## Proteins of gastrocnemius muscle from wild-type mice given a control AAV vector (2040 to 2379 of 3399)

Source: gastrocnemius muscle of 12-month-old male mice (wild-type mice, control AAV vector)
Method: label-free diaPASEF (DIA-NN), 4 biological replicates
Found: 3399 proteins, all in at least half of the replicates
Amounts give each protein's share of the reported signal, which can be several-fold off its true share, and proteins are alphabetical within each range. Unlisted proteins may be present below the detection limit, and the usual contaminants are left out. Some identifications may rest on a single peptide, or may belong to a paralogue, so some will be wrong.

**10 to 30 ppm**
L-aminoadipate-semialdehyde dehydrogenase-phosphopantetheinyl transferase (Aasdhppt); Multidrug resistance-associated protein 1 (Abcc1); Monoacylglycerol lipase ABHD6 (Abhd6); Actin-binding LIM protein 1 (Ablim1); Actin-binding Rho-activating protein (Abra); Costars family protein ABRACL (Abracl); 3-ketoacyl-CoA thiolase A, peroxisomal (Acaa1a); Acetyl-CoA carboxylase 1 (Acaca); Acetyl-CoA acetyltransferase, cytosolic (Acat2); Malonate--CoA ligase ACSF3, mitochondrial (Acsf3); Fatty acid CoA ligase Acsl3 (Acsl3); Long-chain-fatty-acid--CoA ligase 4 (Acsl4); Acetyl-coenzyme A synthetase 2-like, mitochondrial (Acss1); Actin-like protein 6A (Actl6a); 2-aminoethanethiol dioxygenase (Ado); Inactive ADP-ribosyltransferase ARH2 (Adprhl1); Proteasomal ubiquitin receptor ADRM1 (Adrm1); Arf-GAP domain and FG repeat-containing protein 1 (Agfg1).
Acylglycerol kinase, mitochondrial (Agk); 1-acyl-sn-glycerol-3-phosphate acyltransferase epsilon (Agpat5); Putative adenosylhomocysteinase 3 (Ahcyl2); A-kinase anchor protein 12 (Akap12); Proline-rich AKT1 substrate 1 (Akt1s1); Cytosolic 10-formyltetrahydrofolate dehydrogenase (Aldh1l1); Alpha-ketoglutarate-dependent dioxygenase alkB homolog 3 (Alkbh3); Angiopoietin-related protein 7 (Angptl7); Acidic leucine-rich nuclear phosphoprotein 32 family member B (Anp32b); AP-1 complex subunit gamma-1 (Ap1g1); AP-1 complex subunit mu-1 (Ap1m1); AP-2 complex subunit alpha-2 (Ap2a2); Apoptosis inhibitor 5 (Api5); Apolipoprotein E (Apoe); Adenine phosphoribosyltransferase (Aprt); ADP-ribosylation factor 3 (Arf3/Arf1); Rho GTPase-activating protein 17 (Arhgap17); Rho guanine nucleotide exchange factor 7 (Arhgef7).
Actin-related protein 2/3 complex subunit 5 (Arpc5); Ankyrin repeat and SOCS box protein 15 (Asb15); Tether containing UBX domain for GLUT4 (Aspscr1); Sodium/potassium-transporting ATPase subunit beta-3 (Atp1b3); V-type proton ATPase subunit H (Atp6v1h); BRISC and BRCA1-A complex member 1 (Babam1); BRISC and BRCA1-A complex member 2 (Babam2); BAG family molecular chaperone regulator 2 (Bag2); BAG family molecular chaperone regulator 5 (Bag5); Branched-chain alpha-ketoacid dehydrogenase kinase (Bckdk); Bcl-2-like protein 13 (Bcl2l13); UPF0696 protein C11orf68 homolog (Bles03); Biorientation of chromosomes in cell division protein 1 (Bod1); BRO1 domain-containing protein BROX (Brox); Mitotic checkpoint protein BUB3 (Bub3); C2 domain-containing protein 2 (C2cd2); Complement component C8 gamma chain (C8g); Calcyclin-binding protein (Cacybp).
Cell adhesion molecule 4 (Cadm4); Caprin-1 (Caprin1); Histone-arginine methyltransferase CARM1 (Carm1); Probable cysteine--tRNA ligase, mitochondrial (Cars2); Caveolae-associated protein 3 (Cavin3); Core-binding factor subunit beta (Cbfb); Mitochondrial potassium channel (Ccdc51); OX-2 membrane glycoprotein (Cd200); CD9 antigen (Cd9); Cyclin-dependent kinase 5 (Cdk5); CDK5 regulatory subunit-associated protein 3 (Cdk5rap3); Cardiac-enriched FHL2-interacting protein (CEFIP); CUGBP Elav-like family member 1 (Celf1); Cell surface hyaluronidase (Cemip2); Chitinase domain-containing protein 1 (Chid1); Calcineurin B homologous protein 1 (Chp1); Cytoskeleton-associated protein 5 (Ckap5); Chloride intracellular channel protein 5 (Clic5).
Putative lipid scramblase CLPTM1 (Clptm1); ATP-dependent clpX-like chaperone, mitochondrial (Clpx); Calponin-1 (Cnn1); Protein cordon-bleu (Cobl); Collagen alpha-5(VI) chain (Col6a5/Col6a6); Coatomer subunit beta' (Copb2); Coatomer subunit gamma-1 (Copg1); Coatomer subunit zeta-1 (Copz1); Ubiquinone biosynthesis protein COQ4 homolog, mitochondrial (Coq4); Coronin-7 (Coro7); Heme A synthase COX15 (Cox15); Serine/threonine-protein phosphatase CPPED1 (Cpped1); Cysteine-rich protein 2 (Crip2); Peroxisomal carnitine O-octanoyltransferase (Crot); CTD nuclear envelope phosphatase 1 (Ctdnep1); Catenin alpha-1 (Ctnna1); Catenin beta-1 (Ctnnb1/Jup); CTP synthase 1 (Ctps1).
CTP synthase 2 (Ctps2/Ctps1); Lysosomal protective protein (Ctsa); Cytoplasmic FMR1-interacting protein 1 (Cyfip1); Dynactin subunit 4 (Dctn4); DENN domain-containing protein 10 (Dennd10); DENN domain-containing protein 4B (Dennd4b); Derlin-1 (Derl1); DNA fragmentation factor subunit alpha (Dffa); Deoxyguanosine kinase, mitochondrial (Dguok); DIS3-like exonuclease 2 (Dis3l2); Distal membrane-arm assembly complex protein 1 (Dmac1); DnaJ homolog subfamily C member 16 (Dnajc16); Dipeptidyl peptidase 2 (Dpp7); Developmentally-regulated GTP-binding protein 1 (Drg1); Developmentally-regulated GTP-binding protein 2 (Drg2); Dymeclin (Dym); Cytoplasmic dynein 1 light intermediate chain 2 (Dync1li2); Dynein light chain roadblock-type 1 (Dynlrb1).
Uncharacterized protein C4orf54 homolog (E0CYV9); Nondiscriminating glutamyl-tRNA synthetase EARS2, mitochondrial (Ears2); Eukaryotic translation elongation factor 1 epsilon-1 (Eef1e1); Selenocysteine-specific elongation factor (Eefsec); 116 kDa U5 small nuclear ribonucleoprotein component (Eftud2); Eukaryotic translation initiation factor 3 subunit K (Eif3k); ER membrane protein complex subunit 2 (Emc2); Extended synaptotagmin-2 (Esyt2); FAS-associated factor 1 (Faf1); Constitutive coactivator of PPAR-gamma-like protein 1 (FAM120A); Protein FAM234A (Fam234a); Phenylalanine--tRNA ligase, mitochondrial (Fars2); FAST kinase domain-containing protein 3, mitochondrial (Fastkd3); Fibulin-5 (Fbln5); F-box only protein 22 (Fbxo22); Ras GTPase-activating protein-binding protein 2 (G3bp2); Galactose mutarotase (Galm); Guanidinoacetate N-methyltransferase (Gamt).
Lysosomal acid glucosylceramidase (Gba1); Guanine deaminase (Gda); GDP-L-fucose synthase (Gfus); ADP-ribosylation factor-binding protein GGA1 (Gga1); ARF GTPase-activating protein GIT2 (Git2); Glutaredoxin-2, mitochondrial (Glrx2); GMP synthase [glutamine-hydrolyzing] (Gmps); Glycosylphosphatidylinositol-anchored high density lipoprotein-binding protein 1 (Gpihbp1); Glycogen synthase kinase-3 beta (Gsk3b); Glutathione S-transferase theta-2 (Gstt2); GTP-binding protein 1 (Gtpbp1); Hydroxyacylglutathione hydrolase-like protein (Haghl); Heme-binding protein 1 (Hebp1); Helicase POLQ-like (Helq); Beta-hexosaminidase subunit alpha (Hexa); Protein Hikeshi (Hikeshi); Hexokinase-1 (Hk1); Heme oxygenase 1 (Hmox1).
Heterogeneous nuclear ribonucleoprotein D-like (Hnrnpdl); Heterogeneous nuclear ribonucleoprotein U-like protein 1 (Hnrnpul1); Heterogeneous nuclear ribonucleoprotein U-like protein 2 (Hnrnpul2); Heterochromatin protein 1-binding protein 3 (Hp1bp3); 11-beta-hydroxysteroid dehydrogenase 1 (Hsd11b1); Inactive hydroxysteroid dehydrogenase-like protein 1 (Hsdl1); Heat shock 70 kDa protein 12A (Hspa12a/Hspa12b); Interferon-activable protein 211 (Ifi211/Ifi205a); Ig gamma-1 chain C region secreted form (Ighg1); Importin-4 (Ipo4); Importin-7 (Ipo7); Immunity-related GTPase family M protein 1 (Irgm1); Integrin beta-1-binding protein 2 (Itgb1bp2); Inter alpha-trypsin inhibitor, heavy chain 4 (Itih4); Potassium voltage-gated channel subfamily A member 7 (Kcna7); Far upstream element-binding protein 2 (Khsrp); Kinesin light chain 2 (Klc2); Lysosome-associated membrane glycoprotein 2 (Lamp2).
Leiomodin-3 (Lmod3); Phosphatidate phosphatase LPIN1 (Lpin1); Leucine-rich repeat-containing protein 30 (Lrrc30); Leucine-rich repeat-containing protein 57 (Lrrc57); U6 snRNA-associated Sm-like protein LSm2 (Lsm2); U6 snRNA-associated Sm-like protein LSm8 (Lsm8); LYR motif-containing protein 1 (Lyrm1); Protein mago nashi homolog (Magoh/Magohb); Alpha-mannosidase 2C1 (Man2c1); Microtubule-associated protein 1 light chain 3 alpha (Map1lc3a/Map1lc3b); Cell surface glycoprotein MUC18 (Mcam); Mitochondrial calcium uniporter regulator 1 (Mcur1); Mitochondrial fission factor (Mff); Major facilitator superfamily domain-containing protein 3 (Mfsd3); Melanoma inhibitory activity protein 2 (Mia2); Multiple inositol polyphosphate phosphatase 1 (Minpp1); Protein MIX23 (Mix23); Myeloid leukemia factor 1 (Mlf1).
ER membrane protein complex subunit 5 (Mmgt1); MOB kinase activator 1B (Mob1b/Mob1a); Mannosyl-oligosaccharide glucosidase (Mogs); MAGUK p55 subfamily member 3 (Mpp3); Large ribosomal subunit protein uL15m (Mrpl15); Large ribosomal subunit protein uL24m (Mrpl24); Large ribosomal subunit protein uL3m (Mrpl3); Large ribosomal subunit protein mL37 (Mrpl37); Large ribosomal subunit protein mL41 (Mrpl41); Large ribosomal subunit protein mL46 (Mrpl46); Large ribosomal subunit protein mL63 (Mrpl57); Small ribosomal subunit protein uS2m (Mrps2); Small ribosomal subunit protein mS35 (Mrps35); Methionine-R-sulfoxide reductase B2, mitochondrial (Msrb2); Mitochondrial carrier homolog 1 (Mtch1); Mitochondrial ubiquitin ligase activator of NFKB 1 (Mul1); Myeloid-associated differentiation marker (Myadm); Myosin light chain 4 (Myl4).
Unconventional myosin-Id (Myo1d); Myocilin (Myoc); N-alpha-acetyltransferase 10 (Naa10); N-alpha-acetyltransferase 15, NatA auxiliary subunit (Naa15); N-acetylated-alpha-linked acidic dipeptidase 2 (Naalad2); Gamma-soluble NSF attachment protein (Napg); Nicotinamide/nicotinic acid mononucleotide adenylyltransferase 3 (Nmnat3); Glycylpeptide N-tetradecanoyltransferase 1 (Nmt1); Neuropeptide Y receptor type 2 (Npy2r); Nardilysin (Nrdc); NAD(P)H pyrophosphatase NUDT13, mitochondrial (Nudt13); Cleavage and polyadenylation specificity factor subunit 5 (Nudt21); Mitochondrial coenzyme A diphosphatase NUDT8 (Nudt8); Nuclear pore glycoprotein p62 (Nup62); Nuclear pore complex protein Nup93 (Nup93); Optic atrophy 3 protein homolog (Opa3); Oxysterol-binding protein-related protein 11 (Osbpl11); Osteoclast-stimulating factor 1 (Ostf1).
3-oxoacyl-[acyl-carrier-protein] synthase, mitochondrial (Oxsm); Protein mono-ADP-ribosyltransferase PARP3 (Parp3); Phosphoenolpyruvate carboxykinase [GTP], mitochondrial (Pck2); Phosducin-like protein 3 (Pdcl3); Pyridoxal kinase (Pdxk); Chronophin (Pdxp); Geranylgeranyl transferase type-1 subunit beta (Pggt1b); GPI-anchor transamidase (Pigk); GPI-anchor transamidase component PIGT (Pigt); Putative phospholipase B-like 2 (Plbd2); Proteolipid protein 2 (Plp2); Xaa-Arg dipeptidase (Pm20d2); Patatin-like phospholipase domain-containing protein 2 (Pnpla2); Pyridoxine-5'-phosphate oxidase (Pnpo); Polyribonucleotide nucleotidyltransferase 1, mitochondrial (Pnpt1); Serine/threonine-protein phosphatase with EF-hands 2 (Ppef2); Serine/threonine-protein phosphatase PP1-gamma catalytic subunit (Ppp1cc); E3 ubiquitin-protein ligase PPP1R11 (Ppp1r11).
Serine/threonine-protein phosphatase 2A 56 kDa regulatory subunit epsilon isoform (Ppp2r5e); Serine/threonine-protein phosphatase 6 regulatory subunit 2 (Ppp6r2); Protein arginine N-methyltransferase 5 (Prmt5); Protein arginine N-methyltransferase 8 (Prmt8/Prmt1); Proteasome subunit beta type-8 (Psmb8); Proteasome inhibitor PI31 subunit (Psmf1); Phosphoserine phosphatase (Psph); Prostaglandin reductase 2 (Ptgr2); Tyrosine-protein phosphatase non-receptor type 1 (Ptpn1); Paxillin (Pxn); UPF0598 protein C8orf82 homolog (Q8VE95); Ras-related protein Rab-22A (Rab22a); Ras-related protein Rab-3A (Rab3a); Rab3 GTPase-activating protein non-catalytic subunit (Rab3gap2); Ras-related protein Rab-4A (Rab4a); Ras-related protein Rab-5A (Rab5a); Ran guanine nucleotide release factor (Rangrf); Probable arginine--tRNA ligase, mitochondrial (Rars2).
Ras GTPase-activating protein 4 (Rasa4); Serine hydrolase RBBP9 (Rbbp9); RNA binding protein fox-1 homolog 1 (Rbfox1); Riboflavin kinase (Rfk); GTP-binding protein Rheb (Rheb); Mitochondrial Rho GTPase 2 (Rhot2); Rho family-interacting cell polarization regulator 2 (Ripor2); Regulator of MON1-CCZ1 complex (Rmc1); Small ribosomal subunit protein eS24 (Rps24); Ribosomal protein S6 kinase beta-1 (Rps6kb1); RuvB-like 2 (Ruvbl2); Protein S100-A13 (S100a13); Deoxynucleoside triphosphate triphosphohydrolase SAMHD1 (Samhd1); Selenide, water dikinase 2 (Sephs2); Septin-2 (Septin2); Septin-8 (Septin8); Serine hydrolase-like protein (Serhl); Serine protease inhibitor A3N (Serpina3n).
Heparin cofactor 2 (Serpind1); Splicing factor 3A subunit 1 (Sf3a1); Endophilin-B2 (Sh3glb2); Serine hydroxymethyltransferase, cytosolic (Shmt1); Solute carrier family 25 member 35 (Slc25a35); Small integral membrane protein 12 (Smim12); Small integral membrane protein 8 (Smim8); Sphingomyelin phosphodiesterase 2 (Smpd2); Cyclic GMP-AMP phosphodiesterase SMPDL3A (Smpdl3a); Acid sphingomyelinase-like phosphodiesterase 3b (Smpdl3b); U1 small nuclear ribonucleoprotein A (Snrpa); Small nuclear ribonucleoprotein Sm D1 (Snrpd1); Small nuclear ribonucleoprotein Sm D2 (Snrpd2); Small nuclear ribonucleoprotein E (Snrpe); Sorting nexin-27 (Snx27); Sorting nexin-5 (Snx5); Sorbitol dehydrogenase (Sord); Proto-oncogene tyrosine-protein kinase Src (Src/Hck/Lyn/…).
SRSF protein kinase 3 (Srpk3); Serine/arginine-rich splicing factor 1 (Srsf1); Double-stranded RNA-binding protein Staufen homolog 2 (Stau2); Sushi domain-containing protein 2 (Susd2); Transport and Golgi organization 2 homolog (Tango2); Tubulin-folding cofactor B (Tbcb); FAST kinase domain-containing protein 4 (Tbrg4); Thrombospondin-4 (Thbs4); Mitochondrial import inner membrane translocase subunit Tim8 B (Timm8b); Mitochondrial import inner membrane translocase subunit Tim9 (Timm9); Triokinase/FMN cyclase (Tkfc); Translation machinery-associated protein 7 (Tma7); Transmembrane emp24 domain-containing protein 1 (Tmed1); Transmembrane emp24 domain-containing protein 4 (Tmed4); Transmembrane protein 177 (Tmem177); Transmembrane protein 201 (Tmem201); Transmembrane protein 223 (Tmem223); Transmembrane protein 256 (Tmem256).
Cell cycle control protein 50A (Tmem30a); Trimeric intracellular cation channel type B (Tmem38b); Thioredoxin-related transmembrane protein 2 (Tmx2); Tenascin (Tnc); Tensin-2 (Tns2); Mitochondrial import receptor subunit TOM20 homolog (Tomm20); Mitochondrial import receptor subunit TOM34 (Tomm34); Tropomyosin alpha-4 chain (Tpm4); Trafficking protein particle complex subunit 1 (Trappc1); E3 ubiquitin-protein ligase TRIP12 (Trip12); Mitochondrial tRNA-specific 2-thiouridylase 1 (Trmu); Elongation factor Ts, mitochondrial (Tsfm); Translin-associated protein X (Tsnax); Tetratricopeptide repeat protein 19, mitochondrial (Ttc19); Ubiquitin-like modifier-activating enzyme 5 (Uba5); Ubiquitin-associated protein 2-like (Ubap2l); Ubiquitin-like protein 4A (Ubl4a); Ubiquitin-like domain-containing CTD phosphatase 1 (Ublcp1).
Ubiquilin-4 (Ubqln4); E3 ubiquitin-protein ligase UBR1 (Ubr1); Ubiquitin carboxyl-terminal hydrolase isozyme L5 (Uchl5); Ubiquinol-cytochrome c reductase complex assembly factor 1 (Uqcc1); Uroporphyrinogen decarboxylase (Urod); Ubiquitin carboxyl-terminal hydrolase 13 (Usp13); Ubiquitin carboxyl-terminal hydrolase 19 (Usp19); Ubiquitin carboxyl-terminal hydrolase 7 (Usp7); Vesicle-associated membrane protein 3 (Vamp3/Vamp2); Intermembrane lipid transfer protein VPS13C (Vps13c); Vacuolar protein sorting-associated protein 45 (Vps45); von Willebrand factor (Vwf); WD repeat and FYVE domain-containing protein 1 (Wdfy1); Xanthine dehydrogenase/oxidase (Xdh); 14-3-3 protein theta (Ywhaq); Zinc finger RNA-binding protein (Zfr).